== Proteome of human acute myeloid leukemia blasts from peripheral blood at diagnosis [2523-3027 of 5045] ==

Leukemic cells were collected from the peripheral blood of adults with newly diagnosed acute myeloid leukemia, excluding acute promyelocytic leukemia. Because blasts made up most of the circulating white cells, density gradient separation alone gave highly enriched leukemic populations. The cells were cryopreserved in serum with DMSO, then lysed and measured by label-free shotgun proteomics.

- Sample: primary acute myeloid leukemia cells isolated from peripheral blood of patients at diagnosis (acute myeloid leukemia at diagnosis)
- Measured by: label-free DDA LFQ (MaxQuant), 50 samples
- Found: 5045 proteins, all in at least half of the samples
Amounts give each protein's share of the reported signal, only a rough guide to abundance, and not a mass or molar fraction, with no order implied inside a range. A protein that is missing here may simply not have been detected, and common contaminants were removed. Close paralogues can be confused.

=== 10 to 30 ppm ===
AAGAB (Alpha- and gamma-adaptin-binding protein p34); AAK1 (AP2-associated protein kinase 1); AASDHPPT (L-aminoadipate-semialdehyde dehydrogenase-phosphopantetheinyl transferase); AATF (Protein AATF); ABCB7 (Iron-sulfur clusters transporter ABCB7, mitochondrial); ABHD17B (Alpha/beta hydrolase domain-containing protein 17B); ABRAXAS2 (BRISC complex subunit Abraxas 2); ACAP1 (Arf-GAP with coiled-coil, ANK repeat and PH domain-containing protein 1); ACSL5 (Long-chain-fatty-acid--CoA ligase 5); ADISSP (Adipose-secreted signaling protein); ADPRS (ADP-ribosylhydrolase ARH3); AGPAT1 (1-acyl-sn-glycerol-3-phosphate acyltransferase alpha); AKAP9 (A-kinase anchor protein 9); AKT1 (RAC-alpha serine/threonine-protein kinase); ALDH7A1 (Alpha-aminoadipic semialdehyde dehydrogenase); ALG1 (Chitobiosyldiphosphodolichol beta-mannosyltransferase); ALG5 (Dolichyl-phosphate beta-glucosyltransferase); ANO6 (Anoctamin-6); AP1G2 (AP-1 complex subunit gamma-like 2); AP1S2 (AP-1 complex subunit sigma-2); AP2S1 (AP-2 complex subunit sigma); APIP (Methylthioribulose-1-phosphate dehydratase); APOB (Apolipoprotein B-100).
APOM (Apolipoprotein M); ARHGAP15 (Rho GTPase-activating protein 15); ARL1 (ADP-ribosylation factor-like protein 1); ARL6IP4 (ADP-ribosylation factor-like protein 6-interacting protein 4); ARMC8 (Armadillo repeat-containing protein 8); ARSB (Arylsulfatase B); ASCC3 (Activating signal cointegrator 1 complex subunit 3); ASF1A (Histone chaperone ASF1A); ATAD1 (Outer mitochondrial transmembrane helix translocase); ATP11C (Phospholipid-transporting ATPase IG); ATP6V0A1 (V-type proton ATPase 116 kDa subunit a 1); ATP6V1F (V-type proton ATPase subunit F); ATPAF2 (ATP synthase mitochondrial F1 complex assembly factor 2); BAZ1A (Bromodomain adjacent to zinc finger domain protein 1A); BCL7C (B-cell CLL/lymphoma 7 protein family member C); BLM (RecQ-like DNA helicase BLM); BOD1L1 (Biorientation of chromosomes in cell division protein 1-like 1); BRCC3 (Lys-63-specific deubiquitinase BRCC36); C4A/C4B (Complement C4-A); CARM1 (Histone-arginine methyltransferase CARM1); CASP6 (Caspase-6); CAVIN2 (Caveolae-associated protein 2); CCDC124 (Coiled-coil domain-containing protein 124).
CCDC6 (Coiled-coil domain-containing protein 6); CCDC86 (Coiled-coil domain-containing protein 86); CCNK (Cyclin-K); CD163 (Scavenger receptor cysteine-rich type 1 protein M130); CD63 (CD63 antigen); CDC42BPB (Serine/threonine-protein kinase MRCK beta); CDH13 (Cadherin-13); CDIPT (CDP-diacylglycerol--inositol 3-phosphatidyltransferase); CDK9 (Cyclin-dependent kinase 9); CEBPB (CCAAT/enhancer-binding protein beta); CENPC (Centromere protein C); CENPV (Centromere protein V); CERT1 (Ceramide transfer protein); CETN2 (Centrin-2); CFAP20 (Cilia- and flagella-associated protein 20); CHD8 (Chromodomain-helicase-DNA-binding protein 8); CHMP4A (Charged multivesicular body protein 4a); CHP1 (Calcineurin B homologous protein 1); CHRAC1 (Chromatin accessibility complex protein 1); CIAO1 (Probable cytosolic iron-sulfur protein assembly protein CIAO1); CIAPIN1 (Anamorsin); CLASP2 (CLIP-associating protein 2); CLEC12A (C-type lectin domain family 12 member A).
CLNS1A (Methylosome subunit pICln); CLPB (Mitochondrial disaggregase); CLPX (ATP-dependent clpX-like chaperone, mitochondrial); CMPK2 (UMP-CMP kinase 2, mitochondrial); CMTR1 (Cap-specific mRNA (nucleoside-2'-O-)-methyltransferase 1); CNOT2 (CCR4-NOT transcription complex subunit 2); CNOT9 (CCR4-NOT transcription complex subunit 9); CNST (Consortin); COMMD1 (COMM domain-containing protein 1); COMMD4 (COMM domain-containing protein 4); COPS5 (COP9 signalosome complex subunit 5); CPD (Carboxypeptidase D); CRAT (Carnitine O-acetyltransferase); CROCC (Rootletin); CRYBG1 (Beta/gamma crystallin domain-containing protein 1); CTDP1 (RNA polymerase II subunit A C-terminal domain phosphatase); CTSW (Cathepsin W); CUL1 (Cullin-1); CUL4B (Cullin-4B); CUTC (Copper homeostasis protein cutC homolog); CWC27 (Spliceosome-associated protein CWC27 homolog); CYB5A (Cytochrome b5); CYFIP2 (Cytoplasmic FMR1-interacting protein 2).
DAAM1 (Disheveled-associated activator of morphogenesis 1); DAGLB (Diacylglycerol lipase-beta); DBI (Acyl-CoA-binding protein); DBR1 (Lariat debranching enzyme); DCTN3 (Dynactin subunit 3); DCTN4 (Dynactin subunit 4); DCUN1D1 (DCN1-like protein 1); DDI2 (Protein DDI1 homolog 2); DDX52 (Probable ATP-dependent RNA helicase DDX52); DDX54 (ATP-dependent RNA helicase DDX54); DDX56 (Probable ATP-dependent RNA helicase DDX56); DENND10/DENND10P1 (DENN domain-containing protein 10); DENR (Density-regulated protein); DERL1 (Derlin-1); DGKA (Diacylglycerol kinase alpha); DGKZ (Diacylglycerol kinase zeta); DHODH (Dihydroorotate dehydrogenase (quinone), mitochondrial); DHRS1 (Dehydrogenase/reductase SDR family member 1); DHTKD1 (2-oxoadipate dehydrogenase complex component E1); DHX16 (Pre-mRNA-splicing factor ATP-dependent RNA helicase DHX16); DHX8 (ATP-dependent RNA helicase DHX8); DIMT1 (Dimethyladenosine transferase); DMAP1 (DNA methyltransferase 1-associated protein 1).
DNAJC17 (DnaJ homolog subfamily C member 17); DNAJC5 (DnaJ homolog subfamily C member 5); DNPH1 (5-hydroxymethyl-dUMP N-hydrolase); DOCK10 (Dedicator of cytokinesis protein 10); DOCK5 (Dedicator of cytokinesis protein 5); ECSIT (Evolutionarily conserved signaling intermediate in Toll pathway, mitochondrial); EHBP1L1 (EH domain-binding protein 1-like protein 1); EHD4 (EH domain-containing protein 4); EHMT2 (Histone-lysine N-methyltransferase EHMT2); EIF1B (Eukaryotic translation initiation factor 1b); EIF2B4 (Translation initiation factor eIF2B subunit delta); EIF2B5 (Translation initiation factor eIF2B subunit epsilon); ELAC2 (Zinc phosphodiesterase ELAC protein 2); ELMO2 (Engulfment and cell motility protein 2); ELMOD2 (ELMO domain-containing protein 2); EML4 (Echinoderm microtubule-associated protein-like 4); ENDOD1 (Endonuclease domain-containing 1 protein); ENY2 (Transcription and mRNA export factor ENY2); EP300 (Histone acetyltransferase p300); EPDR1 (Mammalian ependymin-related protein 1); EPN1 (Epsin-1); EXOC1 (Exocyst complex component 1); EXOC2 (Exocyst complex component 2).
EXOC3 (Exocyst complex component 3); EXOSC9 (Exosome complex component RRP45); FADD (FAS-associated death domain protein); FAM50A (Protein FAM50A); FDFT1 (Squalene synthase); FGFR1OP2 (FGFR1 oncogene partner 2); FLAD1 (FAD synthase); FRG1 (Protein FRG1); FRYL (Protein furry homolog-like); FTO (Alpha-ketoglutarate-dependent dioxygenase FTO); FUCA1 (Tissue alpha-L-fucosidase); GABPA (GA-binding protein alpha chain); GBF1 (Golgi-specific brefeldin A-resistance guanine nucleotide exchange factor 1); GCLC (Glutamate--cysteine ligase catalytic subunit); GLA (Alpha-galactosidase A); GLRX5 (Glutaredoxin-related protein 5, mitochondrial); GLUL (Glutamine synthetase); GMFB (Glia maturation factor beta); GMPPB (Mannose-1-phosphate guanylyltransferase catalytic subunit beta); GMPR2 (GMP reductase 2); GNL1 (Guanine nucleotide-binding protein-like 1); GOSR2 (Golgi SNAP receptor complex member 2); GPAA1 (GPI-anchor transamidase component GPAA1).
GPD1L (Glycerol-3-phosphate dehydrogenase 1-like protein); GPSM3 (G-protein-signaling modulator 3); GPX7 (Glutathione peroxidase 7); GRK6 (G protein-coupled receptor kinase 6); GRWD1 (Glutamate-rich WD repeat-containing protein 1); GSTM1 (Glutathione S-transferase Mu 1); GTF3C2 (General transcription factor 3C polypeptide 2); GTF3C3 (General transcription factor 3C polypeptide 3); GTF3C5 (General transcription factor 3C polypeptide 5); GTPBP1 (GTP-binding protein 1); HAGH (Hydroxyacylglutathione hydrolase, mitochondrial); HECTD3 (E3 ubiquitin-protein ligase HECTD3); HERC4 (Probable E3 ubiquitin-protein ligase HERC4); HLA-E (HLA class I histocompatibility antigen, alpha chain E); HMG20A (High mobility group protein 20A); HMOX1 (Heme oxygenase 1); HNRNPLL (Heterogeneous nuclear ribonucleoprotein L-like); ICAM2 (Intercellular adhesion molecule 2); IDE (Insulin-degrading enzyme); IER3IP1 (Immediate early response 3-interacting protein 1); IKBKG (NF-kappa-B essential modulator); IL18 (Interleukin-18); IMP3 (U3 small nucleolar ribonucleoprotein protein IMP3).
INTS10 (Integrator complex subunit 10); INTS13 (Integrator complex subunit 13); INTS4 (Integrator complex subunit 4); INTS5 (Integrator complex subunit 5); INTS9 (Integrator complex subunit 9); IRF3 (Interferon regulatory factor 3); ISOC1 (Isochorismatase domain-containing protein 1); ISY1 (Pre-mRNA-splicing factor ISY1 homolog); ISYNA1 (Inositol-3-phosphate synthase 1); ITPR3 (Inositol 1,4,5-trisphosphate-gated calcium channel ITPR3); JMJD6 (Bifunctional arginine demethylase and lysyl-hydroxylase JMJD6); JPT2 (Jupiter microtubule associated homolog 2); KAT7 (Histone acetyltransferase KAT7); KIT (Mast/stem cell growth factor receptor Kit); KRI1 (Protein KRI1 homolog); KRR1 (KRR1 small subunit processome component homolog); LDB1 (LIM domain-binding protein 1); LEMD3 (Inner nuclear membrane protein Man1); LHPP (Phospholysine phosphohistidine inorganic pyrophosphate phosphatase); LILRB2 (Leukocyte immunoglobulin-like receptor subfamily B member 2); LIMD2 (LIM domain-containing protein 2); LIPA (Lysosomal acid lipase/cholesteryl ester hydrolase); LNPK (Endoplasmic reticulum junction formation protein lunapark).
LPCAT1 (Lysophosphatidylcholine acyltransferase 1); LPGAT1 (Acyl-CoA:lysophosphatidylglycerol acyltransferase 1); LRRC25 (Leucine-rich repeat-containing protein 25); LRRC40 (Leucine-rich repeat-containing protein 40); LSM6 (U6 snRNA-associated Sm-like protein LSm6); LSS (Lanosterol synthase); LY86 (Lymphocyte antigen 86); LYPLAL1 (Lysophospholipase-like protein 1); MACROD1 (ADP-ribose glycohydrolase MACROD1); MAD1L1 (Mitotic spindle assembly checkpoint protein MAD1); MAN2A1 (Alpha-mannosidase 2); MAN2C1 (Alpha-mannosidase 2C1); MAP2K2 (Dual specificity mitogen-activated protein kinase kinase 2); MAPK3 (Mitogen-activated protein kinase 3); MBD2 (Methyl-CpG-binding domain protein 2); MBD3 (Methyl-CpG-binding domain protein 3); MED24 (Mediator of RNA polymerase II transcription subunit 24); MEPCE (7SK snRNA methylphosphate capping enzyme); MGAT1 (Alpha-1,3-mannosyl-glycoprotein 2-beta-N-acetylglucosaminyltransferase); MGAT2 (Alpha-1,6-mannosyl-glycoprotein 2-beta-N-acetylglucosaminyltransferase); MGLL (Monoglyceride lipase); MGMT (Methylated-DNA--protein-cysteine methyltransferase); MICOS10 (MICOS complex subunit MIC10).
MOB3A (MOB kinase activator 3A); MORF4L1 (Mortality factor 4-like protein 1); MPHOSPH10 (U3 small nucleolar ribonucleoprotein protein MPP10); MPHOSPH8 (M-phase phosphoprotein 8); MRPL13 (Large ribosomal subunit protein uL13m); MRPL14 (Large ribosomal subunit protein uL14m); MRPL19 (Large ribosomal subunit protein bL19m); MRPL2 (Large ribosomal subunit protein uL2m); MRPL21 (Large ribosomal subunit protein bL21m); MRPL24 (Large ribosomal subunit protein uL24m); MRPL28 (Large ribosomal subunit protein bL28m); MRPL39 (Large ribosomal subunit protein mL39); MRPL45 (Large ribosomal subunit protein mL45); MRPL46 (Large ribosomal subunit protein mL46); MRPL53 (Large ribosomal subunit protein mL53); MRPL54 (Large ribosomal subunit protein mL54); MRPS17 (Small ribosomal subunit protein uS17m); MRPS23 (Small ribosomal subunit protein mS23); MRPS30 (Large ribosomal subunit protein mL65); MRPS31 (Small ribosomal subunit protein mS31); MRPS34 (Small ribosomal subunit protein mS34); MRPS5 (Small ribosomal subunit protein uS5m); MRPS7 (Small ribosomal subunit protein uS7m).
MRPS9 (Small ribosomal subunit protein uS9m); MSRA (Mitochondrial peptide methionine sulfoxide reductase); MTFR1L (Mitochondrial fission regulator 1-like); MTIF2 (Translation initiation factor IF-2, mitochondrial); MX1 (Interferon-induced GTP-binding protein Mx1); MX2 (Interferon-induced GTP-binding protein Mx2); MYG1 (MYG1 exonuclease); MYL3/MYL1 (Myosin light chain 3); MYLK (Myosin light chain kinase, smooth muscle); MYO5C (Unconventional myosin-Vc); MYO9B (Unconventional myosin-IXb); MZB1 (Marginal zone B- and B1-cell-specific protein); NAAA (N-acylethanolamine-hydrolyzing acid amidase); NADK (NAD kinase); NAIP (Baculoviral IAP repeat-containing protein 1); NCBP3 (Nuclear cap-binding protein subunit 3); NCOR1 (Nuclear receptor corepressor 1); NDRG3 (Protein NDRG3); NDUFA6 (NADH dehydrogenase [ubiquinone] 1 alpha subcomplex subunit 6); NDUFB1 (NADH dehydrogenase [ubiquinone] 1 beta subcomplex subunit 1); NDUFB3 (NADH dehydrogenase [ubiquinone] 1 beta subcomplex subunit 3); NDUFS4 (NADH dehydrogenase [ubiquinone] iron-sulfur protein 4, mitochondrial); NEDD8 (Ubiquitin-like protein NEDD8).
NELFE (Negative elongation factor E); NFYA (Nuclear transcription factor Y subunit alpha); NFYC (Nuclear transcription factor Y subunit gamma); NGDN (Neuroguidin); NGLY1 (Peptide-N(4)-(N-acetyl-beta-glucosaminyl)asparagine amidase); NIF3L1 (NIF3-like protein 1); NMNAT1 (Nicotinamide/nicotinic acid mononucleotide adenylyltransferase 1); NOL10 (Nucleolar protein 10); NOL11 (Nucleolar protein 11); NOP14 (Nucleolar protein 14); NOP16 (Nucleolar protein 16); NPEPL1 (Probable aminopeptidase NPEPL1); NPTN (Neuroplastin); NRBP1 (Nuclear receptor-binding protein); NRF1 (Nuclear respiratory factor 1); NRM (Nurim); NT5DC1 (5'-nucleotidase domain-containing protein 1); NUBP1 (Cytosolic Fe-S cluster assembly factor NUBP1); NUDCD1 (NudC domain-containing protein 1); NUDT16 (U8 snoRNA-decapping enzyme); NUDT19 (Acyl-coenzyme A diphosphatase NUDT19); NUDT3 (Diphosphoinositol polyphosphate phosphohydrolase 1); NUMB (Protein numb homolog).
NUP35 (Nucleoporin NUP35); NUP43 (Nucleoporin Nup43); NUP58 (Nucleoporin p58/p45); OAS2 (2'-5'-oligoadenylate synthase 2); ORMDL1/ORMDL2 (ORM1-like protein 1); OXA1L (Mitochondrial inner membrane protein OXA1L); P3H1 (Prolyl 3-hydroxylase 1); PAIP1 (Polyadenylate-binding protein-interacting protein 1); PAK1 (Serine/threonine-protein kinase PAK 1); PARN (Poly(A)-specific ribonuclease PARN); PARP9 (Protein mono-ADP-ribosyltransferase PARP9); PARVB (Beta-parvin); PAXBP1 (PAX3- and PAX7-binding protein 1); PBDC1 (Protein PBDC1); PDHX (Pyruvate dehydrogenase protein X component, mitochondrial); PDK1 ([Pyruvate dehydrogenase (acetyl-transferring)] kinase isozyme 1, mitochondrial); PDK3 ([Pyruvate dehydrogenase (acetyl-transferring)] kinase isozyme 3, mitochondrial); PDLIM5 (PDZ and LIM domain protein 5); PIGU (GPI-anchor transamidase component PIGU); PLAC8 (Placenta-specific gene 8 protein); PLAUR (Urokinase plasminogen activator surface receptor); PLBD1 (Phospholipase B-like 1); PLEKHG7 (Pleckstrin homology domain-containing family G member 7).
PLGRKT (Plasminogen receptor (KT)); PM20D2 (Xaa-Arg dipeptidase); PNKD (Probable thioesterase PNKD); PNPO (Pyridoxine-5'-phosphate oxidase); POLB (DNA polymerase beta); POLD2 (DNA polymerase delta subunit 2); POLE3 (DNA polymerase epsilon subunit 3); POLR1B (DNA-directed RNA polymerase I subunit RPA2); POLR2G (DNA-directed RNA polymerase II subunit RPB7); POLR2J (DNA-directed RNA polymerase II subunit RPB11-a); POLR2L (DNA-directed RNA polymerases I, II, and III subunit RPABC5); PPAT (Amidophosphoribosyltransferase); PPCS (Phosphopantothenate--cysteine ligase); PPHLN1 (Periphilin-1); PPIE (Peptidyl-prolyl cis-trans isomerase E); PPIL3 (Peptidyl-prolyl cis-trans isomerase-like 3); PPM1B (Protein phosphatase 1B); PPOX (Protoporphyrinogen oxidase); PPP1R14B (Protein phosphatase 1 regulatory subunit 14B); PPP1R21 (Protein phosphatase 1 regulatory subunit 21); PPP1R9B (Neurabin-2); PPP2R5D (Serine/threonine-protein phosphatase 2A 56 kDa regulatory subunit delta isoform); PPP6R3 (Serine/threonine-protein phosphatase 6 regulatory subunit 3).
PPWD1 (Peptidylprolyl isomerase domain and WD repeat-containing protein 1); PRKAA1 (5'-AMP-activated protein kinase catalytic subunit alpha-1); PRKACG (cAMP-dependent protein kinase catalytic subunit gamma); PRKAR2B (cAMP-dependent protein kinase type II-beta regulatory subunit); PRKCA (Protein kinase C alpha type); PRPS2 (Ribose-phosphate pyrophosphokinase 2); PRPSAP1 (Phosphoribosyl pyrophosphate synthase-associated protein 1); PSMD9 (26S proteasome non-ATPase regulatory subunit 9); PTPN12 (Tyrosine-protein phosphatase non-receptor type 12); PTPN23 (Tyrosine-protein phosphatase non-receptor type 23); PTPN7 (Tyrosine-protein phosphatase non-receptor type 7); PTPRE (Receptor-type tyrosine-protein phosphatase epsilon); PTTG1IP (Pituitary tumor-transforming gene 1 protein-interacting protein); PURA (Transcriptional activator protein Pur-alpha); PURB (Transcriptional regulator protein Pur-beta); PXK (PX domain-containing protein kinase-like protein); RAB31 (Ras-related protein Rab-31); RAB35 (Ras-related protein Rab-35); RAB39A (Ras-related protein Rab-39A); RAB3GAP2 (Rab3 GTPase-activating protein non-catalytic subunit); RAB5A (Ras-related protein Rab-5A); RAD23A (UV excision repair protein RAD23 homolog A); RALA (Ras-related protein Ral-A).
RAP1A (Ras-related protein Rap-1A); RASSF2 (Ras association domain-containing protein 2); RB1 (Retinoblastoma-associated protein); RBM12B (RNA-binding protein 12B); RBM42 (RNA-binding protein 42); RBPJ (Recombining binding protein suppressor of hairless); RBX1 (E3 ubiquitin-protein ligase RBX1); RCL1 (RNA 3'-terminal phosphate cyclase-like protein); RCOR3 (REST corepressor 3); RELA (Transcription factor p65); RER1 (Protein RER1); RETREG3 (Reticulophagy regulator 3); RFC1 (Replication factor C subunit 1); RFLNB (Refilin-B); RFTN1 (Raftlin); RGS10 (Regulator of G-protein signaling 10); RIF1 (Telomere-associated protein RIF1); RIN3 (Ras and Rab interactor 3); RING1 (E3 ubiquitin-protein ligase RING1); RNASE6 (Ribonuclease K6); RNF126 (E3 ubiquitin-protein ligase RNF126); RNF2 (E3 ubiquitin-protein ligase RING2); RNMT (mRNA cap guanine-N(7) methyltransferase).
RPAP3 (RNA polymerase II-associated protein 3); RPP30 (Ribonuclease P protein subunit p30); RPS27L (Ribosomal protein eS27-like); RPS6KA4 (Ribosomal protein S6 kinase alpha-4); RRAGC (Ras-related GTP-binding protein C); RRM1 (Ribonucleoside-diphosphate reductase large subunit); SAP30BP (SAP30-binding protein); SBDS (Ribosome maturation protein SBDS); SCAF11 (Protein SCAF11); SCLY (Selenocysteine lyase); SDHC (Succinate dehydrogenase cytochrome b560 subunit, mitochondrial); SEC24B (Protein transport protein Sec24B); SETD1A (Histone-lysine N-methyltransferase SETD1A); SH3GLB2 (Endophilin-B2); SIAE (Sialate O-acetylesterase); SIGMAR1 (Sigma non-opioid intracellular receptor 1); SIRT2 (NAD-dependent protein deacetylase sirtuin-2); SKIC3 (Superkiller complex protein 3); SLC25A40 (Mitochondrial glutathione transporter SLC25A40); SLC27A2 (Long-chain fatty acid transport protein 2); SLC44A1 (Choline transporter-like protein 1); SLK (STE20-like serine/threonine-protein kinase); SNTB1 (Beta-1-syntrophin).
SOAT1 (Sterol O-acyltransferase 1); SP3 (Transcription factor Sp3); SPCS3 (Signal peptidase complex subunit 3); SPECC1 (Cytospin-B); SPI1 (Transcription factor PU.1); SPNS1 (Protein spinster homolog 1); SQSTM1 (Sequestosome-1); SRP19 (Signal recognition particle 19 kDa protein); STAG1 (Cohesin subunit SA-1); STK38 (Serine/threonine-protein kinase 38); STRIP1 (Striatin-interacting protein 1); STRN3 (Striatin-3); STX12 (Syntaxin-12); STX18 (Syntaxin-18); STX4 (Syntaxin-4); STX5 (Syntaxin-5); SUPV3L1 (ATP-dependent RNA helicase SUPV3L1, mitochondrial); SYNGR2 (Synaptogyrin-2); SYTL1 (Synaptotagmin-like protein 1); TBC1D9B (TBC1 domain family member 9B); TCEAL3/TCEAL5/TCEAL6 (Transcription elongation factor A protein-like 3); TEP1 (Telomerase protein component 1); TEX264 (Testis-expressed protein 264).
TFCP2 (Alpha-globin transcription factor CP2); TFG (Protein TFG); TFIP11 (Tuftelin-interacting protein 11); THEM6 (Protein THEM6); TLE3 (Transducin-like enhancer protein 3); TLR8 (Toll-like receptor 8); TMA16 (Translation machinery-associated protein 16); TMEM11 (Transmembrane protein 11, mitochondrial); TMEM165 (Putative divalent cation/proton antiporter TMEM165); TMEM167A (Protein kish-A); TMEM214 (Transmembrane protein 214); TMEM256 (Transmembrane protein 256); TMEM30A (Cell cycle control protein 50A); TMX2 (Thioredoxin-related transmembrane protein 2); TNFAIP2 (Tumor necrosis factor alpha-induced protein 2); TOMM20 (Mitochondrial import receptor subunit TOM20 homolog); TOR1B (Torsin-1B); TP53RK (EKC/KEOPS complex subunit TP53RK); TRABD (TraB domain-containing protein); TRAPPC3 (Trafficking protein particle complex subunit 3); TRMT1L (tRNA (guanine(27)-N(2))-dimethyltransferase); TRMT6 (tRNA (adenine(58)-N(1))-methyltransferase non-catalytic subunit TRM6); TSR1 (Pre-rRNA-processing protein TSR1 homolog).
TTC1 (Tetratricopeptide repeat protein 1); TUBGCP2 (Gamma-tubulin complex component 2); TXNL4A (Thioredoxin-like protein 4A); UBA5 (Ubiquitin-like modifier-activating enzyme 5); UBE2G2 (Ubiquitin-conjugating enzyme E2 G2); UBE2V2 (Ubiquitin-conjugating enzyme E2 variant 2); UBE3A (Ubiquitin-protein ligase E3A); UBE4A (Ubiquitin conjugation factor E4 A); UBQLN4 (Ubiquilin-4); UBR7 (Putative E3 ubiquitin-protein ligase UBR7); UBXN4 (UBX domain-containing protein 4); UHRF1 (E3 ubiquitin-protein ligase UHRF1); UNC93B1 (Protein unc-93 homolog B1); UPF2 (Regulator of nonsense transcripts 2); UQCC2 (Ubiquinol-cytochrome c reductase complex assembly factor 2); UQCR10 (Cytochrome b-c1 complex subunit 9); UTP15 (U3 small nucleolar RNA-associated protein 15 homolog); UTP20 (Small subunit processome component 20 homolog); UTP4 (U3 small nucleolar RNA-associated protein 4 homolog); VAC14 (Protein VAC14 homolog); VAPB (Vesicle-associated membrane protein-associated protein B/C); VMP1 (Vacuole membrane protein 1); VNN1 (Pantetheinase).
VNN2 (Pantetheine hydrolase VNN2); VPS25 (Vacuolar protein-sorting-associated protein 25); VPS26C (Vacuolar protein sorting-associated protein 26C); VPS28 (Vacuolar protein sorting-associated protein 28 homolog); VPS33B (Vacuolar protein sorting-associated protein 33B); VPS36 (Vacuolar protein-sorting-associated protein 36); WASH3P/WASH2P/WASHC1 (Putative WAS protein family homolog 3); WDR11 (WD repeat-containing protein 11); WDR26 (WD repeat-containing protein 26); WDR33 (pre-mRNA 3' end processing protein WDR33); WDR46 (WD repeat-containing protein 46); WDR7 (WD repeat-containing protein 7); WDR81 (WD repeat-containing protein 81); WDR91 (WD repeat-containing protein 91); XPC (DNA repair protein complementing XP-C cells); YARS2 (Tyrosine--tRNA ligase, mitochondrial); ZC3H13 (Zinc finger CCCH domain-containing protein 13); ZC3H14 (Zinc finger CCCH domain-containing protein 14); ZC3H15 (Zinc finger CCCH domain-containing protein 15); ZC3HC1 (Zinc finger C3HC-type protein 1); ZMIZ1 (Zinc finger MIZ domain-containing protein 1); ZNF609 (Zinc finger protein 609).